== ALDH6 (Aldehyde dehydrogenase) in Gallus gallus ==

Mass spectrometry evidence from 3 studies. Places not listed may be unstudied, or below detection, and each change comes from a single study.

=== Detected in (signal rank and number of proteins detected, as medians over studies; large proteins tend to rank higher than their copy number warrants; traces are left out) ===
  bursa of Fabricius (Gallus gallus with Reticuloendotheliosis virus)  #830 of 5600 (1 study)
  skeletal muscle  #660 of 1000 (1 study)
  chondrogenic micromass culture  #2300 of 5900 (1 study)

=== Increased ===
  day 6 vs day 1 of chondrogenic culture, in chondrogenic micromass cultures from chicken embryonic limb bud chondroprogenitor cells: 3-fold (n=3)